**Leishmania mexicana LMXM_08_29_1150 Putative tryparedoxin [E9ALV8]**

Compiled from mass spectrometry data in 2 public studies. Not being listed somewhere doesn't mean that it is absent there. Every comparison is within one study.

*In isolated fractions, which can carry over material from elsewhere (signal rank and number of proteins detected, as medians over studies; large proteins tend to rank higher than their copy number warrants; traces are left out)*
- metacyclic promastigotes, flagella (Leishmania amazonensis with Leishmania mexicana with Leishmania infantum)	no. 1100 of 9100 (1 study)

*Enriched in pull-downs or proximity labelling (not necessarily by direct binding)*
- probe 1 pull-down vs DMSO no-probe control — live Leishmania mexicana promastigotes, streptavidin pull-down after click-chemistry labelling — 2.8-fold (n=2)
- probe 2 pull-down vs DMSO no-probe control — live Leishmania mexicana promastigotes, streptavidin pull-down after click-chemistry labelling — 4-fold (n=2)